## QPCTL, Glutaminyl-peptide cyclotransferase, Gallus gallus

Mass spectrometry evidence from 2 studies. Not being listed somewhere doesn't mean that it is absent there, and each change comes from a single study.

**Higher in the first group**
day 15 vs day 1 of chondrogenic culture [chondrogenic micromass cultures from chicken embryonic limb bud chondroprogenitor cells]: 2.7× (n=3)
day 6 vs day 1 of chondrogenic culture [chondrogenic micromass cultures from chicken embryonic limb bud chondroprogenitor cells]: 2.2× (n=3)

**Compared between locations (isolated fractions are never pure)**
migrasomes (collagen) vs cell body [Gallus gallus embryo cells]: 2.2× higher (n=3)